# Fkbp11 (peptidylprolyl isomerase), Cricetulus griseus

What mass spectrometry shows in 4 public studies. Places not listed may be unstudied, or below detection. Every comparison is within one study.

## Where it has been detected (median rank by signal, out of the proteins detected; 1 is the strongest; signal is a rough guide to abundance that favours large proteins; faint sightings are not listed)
* CHO-K1GS cells | #500 of 4700 (1 study)
* CHO-K1 cells | #750 of 3700 (4 studies, 360 to 1100)

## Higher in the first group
* CHO-K1 suspension cells from bioreactor cultures | late death phase vs logarithmic phase | 5× (n=2)
* Chinese hamster ovary CHO-K1 cells | ArtB subunit (7.25 µg/ml, 4 h) vs buffer | 1.9× (n=4)